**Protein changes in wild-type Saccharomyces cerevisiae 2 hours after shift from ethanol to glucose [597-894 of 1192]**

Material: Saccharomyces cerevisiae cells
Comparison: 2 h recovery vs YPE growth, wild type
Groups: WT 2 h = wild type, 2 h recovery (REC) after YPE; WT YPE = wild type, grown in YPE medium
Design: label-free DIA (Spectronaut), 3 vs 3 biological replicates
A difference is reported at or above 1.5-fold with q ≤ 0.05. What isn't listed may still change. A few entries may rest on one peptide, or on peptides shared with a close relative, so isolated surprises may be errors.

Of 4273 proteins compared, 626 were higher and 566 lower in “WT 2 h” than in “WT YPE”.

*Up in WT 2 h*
symbol	protein name	factor
DPH2	2-(3-amino-3-carboxypropyl)histidine synthase subunit 2	1.9-fold
FKH1	Fork head protein homolog 1	1.8-fold
UPC2	Sterol uptake control protein 2	1.8-fold
SOK2	Protein SOK2	1.8-fold
STE5	Protein STE5	1.8-fold
MRT4	Ribosome assembly factor MRT4	1.8-fold
YEH2	Sterol esterase 2	1.8-fold
AVT4	Vacuolar amino acid transporter 4	1.8-fold
UTP13	U3 small nucleolar RNA-associated protein 13	1.8-fold
TRM112	Multifunctional methyltransferase subunit TRM112	1.8-fold
YNL050C	Uncharacterized protein YNL050C	1.8-fold
RPL30	Large ribosomal subunit protein eL30	1.8-fold
IFH1	Protein IFH1	1.8-fold
LRP1	Exosome complex protein LRP1	1.8-fold
LTV1	Protein LTV1	1.8-fold
UTP21	U3 small nucleolar RNA-associated protein 21	1.8-fold
UTP11	U3 small nucleolar RNA-associated protein 11	1.8-fold
NOP9	Nucleolar protein 9	1.8-fold
SPT15	TATA-box-binding protein	1.8-fold
RSA4	Ribosome assembly protein 4	1.8-fold
NOP19	Nucleolar protein 19	1.8-fold
RPS11A/RPS11B	Small ribosomal subunit protein uS17A	1.8-fold
RAD9	DNA repair protein RAD9	1.8-fold
ESF1	Pre-rRNA-processing protein ESF1	1.8-fold
GUA1	GMP synthase [glutamine-hydrolyzing]	1.8-fold
TMA19	Translationally-controlled tumor protein homolog	1.8-fold
ERB1	Ribosome biogenesis protein ERB1	1.8-fold
RPS16A/RPS16B	Small ribosomal subunit protein uS9A	1.8-fold
RTT10	tRNA (34-2'-O)-methyltransferase regulator RTT10	1.8-fold
TAH18	NADPH-dependent diflavin oxidoreductase 1	1.8-fold
KRE33	RNA cytidine acetyltransferase	1.8-fold
TMA46	Translation machinery-associated protein 46	1.8-fold
TSR1	Ribosome biogenesis protein TSR1	1.8-fold
RIF2	Protein RIF2	1.8-fold
UTP30	Ribosome biogenesis protein UTP30	1.8-fold
MTR4	ATP-dependent RNA helicase DOB1	1.8-fold
RPA49	DNA-directed RNA polymerase I subunit RPA49	1.8-fold
LOS1	Exportin-T	1.8-fold
TRM82	tRNA (guanine-N(7)-)-methyltransferase non-catalytic subunit TRM82	1.8-fold
CHA1	Catabolic L-serine/threonine dehydratase	1.8-fold
MSB1	Morphogenesis-related protein MSB1	1.8-fold
RPS29A	Small ribosomal subunit protein uS14A	1.8-fold
SPL2	Putative cyclin-dependent kinase inhibitor SPL2	1.8-fold
LIP5	Lipoyl synthase, mitochondrial	1.8-fold
NCS2	Cytoplasmic tRNA 2-thiolation protein 2	1.8-fold
KTR7	Probable mannosyltransferase KTR7	1.8-fold
BAS1	Myb-like DNA-binding protein BAS1	1.8-fold
RPS26B	Small ribosomal subunit protein eS26B	1.8-fold
MPP10	U3 small nucleolar RNA-associated protein MPP10	1.8-fold
RPO31	DNA-directed RNA polymerase III subunit RPC1	1.8-fold
DBP6	ATP-dependent RNA helicase DBP6	1.8-fold
ERD1	Protein ERD1	1.8-fold
BAP2	Leu/Val/Ile amino-acid permease	1.8-fold
NAR1	Cytosolic Fe-S cluster assembly factor NAR1	1.8-fold
NOC2	Nucleolar complex protein 2	1.8-fold
UTP4	U3 small nucleolar RNA-associated protein 4	1.8-fold
MIS1	C-1-tetrahydrofolate synthase, mitochondrial	1.8-fold
ERG5	C-22 sterol desaturase ERG5	1.8-fold
KAP123	Importin subunit beta-4	1.8-fold
ORC6	Origin recognition complex subunit 6	1.8-fold
TPA1	Prolyl 3,4-dihydroxylase TPA1	1.8-fold
DCW1	Mannan endo-1,6-alpha-mannosidase DCW1	1.8-fold
RPL13B/RPL13A	Large ribosomal subunit protein eL13B	1.7-fold
HPM1	Histidine protein methyltransferase 1	1.7-fold
DPH1	2-(3-amino-3-carboxypropyl)histidine synthase subunit 1	1.7-fold
UNG1	Uracil-DNA glycosylase	1.7-fold
MAK11	Protein MAK11	1.7-fold
RRP3	ATP-dependent rRNA helicase RRP3	1.7-fold
RPA14	DNA-directed RNA polymerase I subunit RPA14	1.7-fold
ASC1	Small ribosomal subunit protein RACK1	1.7-fold
UTP7	U3 small nucleolar RNA-associated protein 7	1.7-fold
RPL7A	Large ribosomal subunit protein uL30A	1.7-fold
RIF1	Telomere length regulator protein RIF1	1.7-fold
TCB2	Tricalbin-2	1.7-fold
FLC1	Flavin carrier protein 1	1.7-fold
NOP6	Nucleolar protein 6	1.7-fold
TY1A-OL	Transposon Ty1-OL Gag polyprotein	1.7-fold
PRS1	Ribose-phosphate pyrophosphokinase 1	1.7-fold
SST2	Protein SST2	1.7-fold
POP5	Ribonuclease P/MRP protein subunit POP5	1.7-fold
RPC40	DNA-directed RNA polymerases I and III subunit RPAC1	1.7-fold
RPC31	DNA-directed RNA polymerase III subunit RPC7	1.7-fold
LAS1	Protein LAS1	1.7-fold
RPL2A/RPL2B	Large ribosomal subunit protein uL2A	1.7-fold
SKT5	Chitin synthase regulator SKT5	1.7-fold
RPA190	DNA-directed RNA polymerase I subunit RPA190	1.7-fold
NMA111	Pro-apoptotic serine protease NMA111	1.7-fold
SSB1	Ribosome-associated molecular chaperone SSB1	1.7-fold
UBP10	Ubiquitin carboxyl-terminal hydrolase 10	1.7-fold
NOB1	20S-pre-rRNA D-site endonuclease NOB1	1.7-fold
SPB4	ATP-dependent rRNA helicase SPB4	1.7-fold
DBP9	ATP-dependent RNA helicase DBP9	1.7-fold
UTP25	U3 small nucleolar RNA-associated protein 25	1.7-fold
GLT1	Glutamate synthase [NADH]	1.7-fold
CBF5	H/ACA ribonucleoprotein complex subunit CBF5	1.7-fold
TRM8	tRNA (guanine-N(7)-)-methyltransferase	1.7-fold
EMW1	Essential for maintenance of the cell wall protein 1	1.7-fold
RCL1	rRNA processing protein RCL1	1.7-fold
URB2	Nucleolar pre-ribosomal-associated protein 2	1.7-fold
RRP40	Exosome complex component RRP40	1.7-fold
CNS1	Hsp70/Hsp90 co-chaperone CNS1	1.7-fold
IRC5	Uncharacterized ATP-dependent helicase IRC5	1.7-fold
BUD21	U3 small nucleolar RNA-associated protein 16	1.7-fold
MET4	Transcriptional activator of sulfur metabolism MET4	1.7-fold
SAM1	S-adenosylmethionine synthase 1	1.7-fold
PUS1	tRNA pseudouridine synthase 1	1.7-fold
RRP1	Ribosomal RNA-processing protein 1	1.7-fold
RPL6B	Large ribosomal subunit protein eL6B	1.7-fold
EBP2	rRNA-processing protein EBP2	1.7-fold
NOC3	Nucleolar complex-associated protein 3	1.7-fold
RPS7B	Small ribosomal subunit protein eS7B	1.7-fold
RPC34	DNA-directed RNA polymerase III subunit RPC6	1.7-fold
RIT1	tRNA A64-2'-O-ribosylphosphate transferase	1.7-fold
RRP15	Ribosomal RNA-processing protein 15	1.7-fold
RPL21B	Large ribosomal subunit protein eL21B	1.7-fold
YTM1	Ribosome biogenesis protein YTM1	1.7-fold
BUD22	Bud site selection protein 22	1.7-fold
RAT1	5'-3' exoribonuclease 2	1.7-fold
KRI1	Protein KRI1	1.7-fold
RPS8A/RPS8B	Small ribosomal subunit protein eS8A	1.7-fold
GPP2	Glycerol-1-phosphate phosphohydrolase 2	1.7-fold
SEN15	tRNA-splicing endonuclease subunit SEN15	1.7-fold
NEW1	[NU+] prion formation protein 1	1.7-fold
TRM732	tRNA (32-2'-O)-methyltransferase regulator TRM732	1.7-fold
SBH2	Protein transport protein SBH2	1.7-fold
RPL10	Large ribosomal subunit protein uL16	1.7-fold
NOP2	25S rRNA (cytosine(2870)-C(5))-methyltransferase	1.7-fold
MSS4	Phosphatidylinositol 4-phosphate 5-kinase MSS4	1.7-fold
YPL245W	Uncharacterized protein YPL245W	1.7-fold
AFG2	ATPase family gene 2 protein	1.7-fold
ELO3	Fatty acid elongase 3	1.7-fold
RPL22A	Large ribosomal subunit protein eL22A	1.7-fold
RPS14A	Small ribosomal subunit protein uS11A	1.7-fold
SSF2	Ribosome biogenesis protein SSF2	1.7-fold
SSF1	Ribosome biogenesis protein SSF1	1.7-fold
RPL33A	Large ribosomal subunit protein eL33A	1.7-fold
UTP22	U3 small nucleolar RNA-associated protein 22	1.7-fold
PRS3	Ribose-phosphate pyrophosphokinase 3	1.7-fold
LYS20	Homocitrate synthase, cytosolic isozyme	1.7-fold
GPX2	Glutathione peroxidase-like peroxiredoxin 2	1.7-fold
TOF1	Topoisomerase 1-associated factor 1	1.7-fold
KEX2	Kexin	1.7-fold
RPL14A	Large ribosomal subunit protein eL14A	1.6-fold
MLC2	Myosin light chain 2	1.6-fold
ARB1	ABC transporter ATP-binding protein ARB1	1.6-fold
VTC3	Vacuolar transporter chaperone 3 complex subunit 3	1.6-fold
RPC37	DNA-directed RNA polymerase III subunit RPC5	1.6-fold
RRT2	Diphthine methyltransferase	1.6-fold
URA2	Multifunctional protein URA2	1.6-fold

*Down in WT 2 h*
gene	description	factor
YNL115C	Uncharacterized vacuolar membrane protein YNL115C	1.7-fold
YJL045W	Succinate dehydrogenase [ubiquinone] flavoprotein subunit 2, mitochondrial	1.7-fold
SDS24	Protein SDS24	1.7-fold
PNC1	Nicotinamidase	1.7-fold
CUE5	Ubiquitin-binding protein CUE5	1.7-fold
PFK26	6-phosphofructo-2-kinase 1	1.7-fold
ETR1	Enoyl-[acyl-carrier-protein] reductase, mitochondrial	1.7-fold
NNR1	NAD(P)H-hydrate epimerase	1.7-fold
TKL2	Transketolase 2	1.7-fold
MSC3	Meiotic sister-chromatid recombination protein 3	1.7-fold
MSP1	Outer mitochondrial transmembrane helix translocase	1.7-fold
FMP46	Putative redox protein FMP46, mitochondrial	1.7-fold
GRE3	NADPH-dependent aldose reductase GRE3	1.7-fold
MRPL10	Large ribosomal subunit protein uL15m	1.7-fold
YML131W	Uncharacterized membrane protein YML131W	1.7-fold
LPD1	Dihydrolipoyl dehydrogenase, mitochondrial	1.7-fold
GRS2	Glycine--tRNA ligase 2	1.7-fold
AIM39	Altered inheritance of mitochondria protein 39, mitochondrial	1.7-fold
SIP5	Protein SIP5	1.7-fold
UGA2	Succinate-semialdehyde dehydrogenase [NADP(+)]	1.7-fold
RRF1	Ribosome-recycling factor, mitochondrial	1.7-fold
CMK1	Calcium/calmodulin-dependent protein kinase I	1.7-fold
AIM10	Probable proline--tRNA ligase, mitochondrial	1.7-fold
PRM8	Pheromone-regulated membrane protein 8	1.7-fold
AIM24	Altered inheritance of mitochondria protein 24, mitochondrial	1.7-fold
PDH1	Probable 2-methylcitrate dehydratase	1.7-fold
GCY1	Glycerol 2-dehydrogenase (NADP(+))	1.7-fold
TY1B-LR3	Transposon Ty1-LR3 Gag-Pol polyprotein	1.7-fold
RDS2	Regulator of drug sensitivity 2	1.7-fold
YNL134C	Uncharacterized protein YNL134C	1.7-fold
LAP3	Cysteine proteinase 1, mitochondrial	1.7-fold
MRPL16	Large ribosomal subunit protein uL16m	1.7-fold
RIP1	Cytochrome b-c1 complex subunit Rieske, mitochondrial	1.7-fold
SSA4	Heat shock protein SSA4	1.7-fold
YPL113C	Putative 2-hydroxyacid dehydrogenase YPL113C	1.7-fold
RTK1	Probable serine/threonine-protein kinase RTK1	1.7-fold
AIM18	Altered inheritance of mitochondria protein 18, mitochondrial	1.7-fold
SSE2	Heat shock protein homolog SSE2	1.7-fold
NDE2	External NADH-ubiquinone oxidoreductase 2, mitochondrial	1.7-fold
SOD2	Superoxide dismutase [Mn], mitochondrial	1.7-fold
FMP10	Uncharacterized mitochondrial membrane protein FMP10	1.7-fold
NVJ1	Nucleus-vacuole junction protein 1	1.7-fold
YMR090W	UPF0659 protein YMR090W	1.7-fold
YLR271W	Uncharacterized protein YLR271W	1.7-fold
CAT2	Carnitine O-acetyltransferase, mitochondrial	1.7-fold
UIP4	ULP1-interacting protein 4	1.7-fold
GAL3	Protein GAL3	1.7-fold
MRX9	MIOREX complex component 9	1.7-fold
PLB1	Lysophospholipase 1	1.7-fold
SPS19	Peroxisomal 2,4-dienoyl-CoA reductase SPS19 [(3E)-enoyl-CoA-producing]	1.7-fold
GPA2	Guanine nucleotide-binding protein alpha-2 subunit	1.7-fold
PKH2	Serine/threonine-protein kinase PKH2	1.7-fold
AVO2	Target of rapamycin complex 2 subunit AVO2	1.7-fold
FIS1	Mitochondrial fission 1 protein	1.7-fold
RTC3	Restriction of telomere capping protein 3	1.7-fold
COA6	Cytochrome c oxidase assembly factor 6	1.7-fold
COX14	Cytochrome c oxidase assembly protein COX14	1.7-fold
RSM25	Small ribosomal subunit protein mS23	1.7-fold
QRI7	tRNA N6-adenosine threonylcarbamoyltransferase, mitochondrial	1.7-fold
YBR053C	Uncharacterized protein YBR053C	1.7-fold
PHR1	Deoxyribodipyrimidine photo-lyase, mitochondrial	1.7-fold
COQ11	MIOREX complex component 2	1.7-fold
AIM17	Probable oxidoreductase AIM17	1.7-fold
MIC19	MICOS complex subunit MIC19	1.7-fold
GCV3	Glycine cleavage system H protein, mitochondrial	1.7-fold
HER2	Glutamyl-tRNA(Gln) amidotransferase subunit A, mitochondrial	1.7-fold
DLD1	D-lactate dehydrogenase [cytochrome] 1, mitochondrial	1.7-fold
SDH7	Succinate dehydrogenase assembly factor 3, mitochondrial	1.7-fold
HSP31	Glutathione-independent glyoxalase HSP31	1.7-fold
RML2	Large ribosomal subunit protein uL2m	1.7-fold
PPE1	Protein phosphatase methylesterase 1	1.7-fold
YLR361C-A	Uncharacterized protein YLR361C-A	1.7-fold
YCP4	Flavoprotein-like protein YCP4	1.7-fold
COQ9	Ubiquinone biosynthesis protein COQ9, mitochondrial	1.7-fold
RSM19	Small ribosomal subunit protein uS19m	1.7-fold
GRX2	Glutaredoxin-2	1.7-fold
MSD1	Aspartate--tRNA ligase, mitochondrial	1.7-fold
MCP1	Mitochondrial adapter protein MCP1	1.7-fold
AAC1	ADP,ATP carrier protein 1	1.7-fold
LSC1	Succinate--CoA ligase [ADP-forming] subunit alpha, mitochondrial	1.7-fold
YKL091C	CRAL-TRIO domain-containing protein YKL091C	1.7-fold
PKP1	[Pyruvate dehydrogenase (acetyl-transferring)] kinase 1, mitochondrial	1.7-fold
NNR2	ATP-dependent (S)-NAD(P)H-hydrate dehydratase	1.7-fold
CUB1	Cu(2+) suppressing and bleomycin sensitive protein 1	1.7-fold
ATP20	ATP synthase subunit g, mitochondrial	1.7-fold
MRPS12	Small ribosomal subunit protein uS12m	1.7-fold
ISU1	Iron sulfur cluster assembly protein 1, mitochondrial	1.7-fold
COX11	Cytochrome c oxidase assembly protein COX11, mitochondrial	1.7-fold
CTR1	Copper transport protein CTR1	1.7-fold
TPK1	cAMP-dependent protein kinase type 1	1.7-fold
PET9	ADP,ATP carrier protein 2	1.7-fold
BDH1	(R,R)-butanediol dehydrogenase	1.7-fold
CYT2	Holocytochrome-c1 synthase	1.7-fold
NAM2	Leucine--tRNA ligase, mitochondrial	1.7-fold
YJL068C	S-formylglutathione hydrolase	1.7-fold
DUF1	DUB-associated factor 1	1.7-fold
MXR2	Peptide methionine sulfoxide reductase 2	1.7-fold
OSH2	Oxysterol-binding protein homolog 2	1.6-fold
HYR1	Glutathione peroxidase-like peroxiredoxin HYR1	1.6-fold
CPD1	2',3'-cyclic-nucleotide 3'-phosphodiesterase	1.6-fold
COX19	Cytochrome c oxidase assembly protein COX19	1.6-fold
TDA11	Topoisomerase I damage affected protein 11	1.6-fold
NDE1	External NADH-ubiquinone oxidoreductase 1, mitochondrial	1.6-fold
ACP1	Acyl carrier protein, mitochondrial	1.6-fold
EIS1	Eisosome protein 1	1.6-fold
GID8	GID complex subunit 8	1.6-fold
HFD1	Fatty aldehyde dehydrogenase HFD1	1.6-fold
HRD1	ERAD-associated E3 ubiquitin-protein ligase HRD1	1.6-fold
MRPL4	Large ribosomal subunit protein uL29m	1.6-fold
NQM1	Transaldolase NQM1	1.6-fold
ZTA1	Probable quinone oxidoreductase	1.6-fold
ISA2	Iron-sulfur assembly protein 2	1.6-fold
MDH3	Malate dehydrogenase, peroxisomal	1.6-fold
CPR1	Peptidyl-prolyl cis-trans isomerase	1.6-fold
RAS2	Ras-like protein 2	1.6-fold
HSP10	10 kDa heat shock protein, mitochondrial	1.6-fold
ECI1	3,2-trans-enoyl-CoA isomerase	1.6-fold
SBP1	Single-stranded nucleic acid-binding protein	1.6-fold
YLR460C	Uncharacterized protein YLR460C	1.6-fold
MIC27	MICOS complex subunit MIC27	1.6-fold
CWP1	Cell wall protein CWP1	1.6-fold
MEI4	Meiosis-specific protein MEI4	1.6-fold
GIS1	Transcriptional activator/repressor GIS1	1.6-fold
VID28	GID complex subunit 5	1.6-fold
YGR201C	Putative elongation factor 1 gamma homolog	1.6-fold
DBP1	ATP-dependent RNA helicase DBP1	1.6-fold
PET54	Protein PET54	1.6-fold
YIM1	Protein YIM1	1.6-fold
TRX3	Thioredoxin-3, mitochondrial	1.6-fold
ARF2	ADP-ribosylation factor 2	1.6-fold
ADH5	Alcohol dehydrogenase 5	1.6-fold
RSM10	Small ribosomal subunit protein uS10m	1.6-fold
NCR1	NPC intracellular sterol transporter 1-related protein 1	1.6-fold
BCY1	cAMP-dependent protein kinase regulatory subunit	1.6-fold
ECM38	Glutathione hydrolase proenzyme	1.6-fold
MRX3	MIOREX complex component 3	1.6-fold
ATG7	Ubiquitin-like modifier-activating enzyme ATG7	1.6-fold
RPM2	Ribonuclease P protein component, mitochondrial	1.6-fold
RSM28	Small ribosomal subunit protein mS46	1.6-fold
NPC2	Phosphatidylglycerol/phosphatidylinositol transfer protein	1.6-fold
MST1	Threonine--tRNA ligase, mitochondrial	1.6-fold
LAM5	Membrane-anchored lipid-binding protein LAM5	1.6-fold
DNM1	Dynamin-related protein DNM1	1.6-fold
IMG2	Large ribosomal subunit protein mL49	1.6-fold
COT1	Vacuolar zinc transporter COT1	1.6-fold
HAA1	Transcriptional activator HAA1	1.6-fold
ETP1	RING finger protein ETP1	1.6-fold
TUS1	Rho1 guanine nucleotide exchange factor TUS1	1.6-fold
CPS1	Carboxypeptidase S	1.6-fold